== Chlorocebus sabaeus GOPC (PDZ domain-containing protein) ==

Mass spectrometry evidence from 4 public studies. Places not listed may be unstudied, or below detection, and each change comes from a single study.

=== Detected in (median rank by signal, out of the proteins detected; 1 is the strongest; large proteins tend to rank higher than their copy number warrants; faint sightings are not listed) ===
Vero E6 cells | no. 2200 of 5100 (2 studies, 2100 to 2300)
COS-7 cells | no. 3100 of 7900 (1 study)
Vero E6 cells (Chlorocebus sabaeus with Severe acute respiratory syndrome coronavirus 2) | no. 2400 of 4400 (3 studies, 2100 to 3100)